**BP0965 (Antioxidant protein OS) in Bordetella pertussis**

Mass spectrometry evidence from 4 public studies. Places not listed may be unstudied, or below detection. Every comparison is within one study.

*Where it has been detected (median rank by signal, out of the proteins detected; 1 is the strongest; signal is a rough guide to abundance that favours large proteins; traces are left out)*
* cultured cells	no. 40 of 1500 (4 studies, 25 to 63)

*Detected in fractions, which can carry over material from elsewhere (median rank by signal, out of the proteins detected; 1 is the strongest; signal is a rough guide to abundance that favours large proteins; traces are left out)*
* cultured cells, culture medium	no. 110 of 710 (1 study)

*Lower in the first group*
* Bordetella pertussis Tohama I bacterial cells grown in Stainer-Scholte medium; JN1 rplN 5'-UTR mutant vs wild type: 1.8-fold (n=3)
* TCA-precipitated culture supernatant of Bordetella pertussis Tohama I grown in Stainer-Scholte medium; JN1 rplN 5'-UTR mutant vs wild type: 1.6-fold (n=3)